# IGKV2-40 – Immunoglobulin kappa variable 2-40, Homo sapiens

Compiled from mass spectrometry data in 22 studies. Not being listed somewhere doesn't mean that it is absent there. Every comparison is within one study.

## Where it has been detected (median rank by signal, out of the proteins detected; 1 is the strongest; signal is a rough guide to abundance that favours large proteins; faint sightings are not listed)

* aqueous humor [rank 72 of 410 (2 studies, 58 to 85)]
* gingival crevicular fluid [rank 160 of 880 (1 study)]
* lymph node [rank 310 of 2000 (1 study)]
* sonicate fluid [rank 450 of 2700 (1 study)]
* oral squamous cell carcinoma [rank 600 of 4600 (1 study)]
* blood serum [rank 210 of 360 (3 studies, 92 to 220)]
* tumor interstitial fluid [rank 610 of 2200 (1 study)]
* ovarian carcinoma [rank 870 of 4400 (1 study)]
* pancreatic stroma [rank 1000 of 5300 (1 study)]
* thyroid [rank 620 of 1900 (1 study)]
* saliva [rank 470 of 900 (1 study)]
* breast [rank 1300 of 5900 (1 study)]
* wound fluid [rank 520 of 750 (1 study)]
* uterine fluid [rank 1000 of 2400 (1 study)]
* tear fluid [rank 1300 of 3000 (3 studies, 440 to 1500)]
* exocrine pancreas parenchyma [rank 2400 of 5900 (1 study)]
* tumor [rank 2700 of 6200 (1 study)]
* head and neck squamous cell carcinoma tumor [rank 5000 of 9200 (1 study)]

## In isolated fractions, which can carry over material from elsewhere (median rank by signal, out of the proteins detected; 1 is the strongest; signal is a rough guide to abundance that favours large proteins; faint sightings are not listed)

* wastewater, soluble fraction (Homo sapiens with Sus scrofa with Gallus gallus with Bos taurus with Rattus norvegicus with Mus musculus) [rank 50 of 620 (1 study)]

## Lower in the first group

* 0.2 µm-filtered soluble fraction of 24-h composite wastewater from the inlets of 10 wastewater treatment plants in Catalonia | July vs December sampling | 14× (n=10)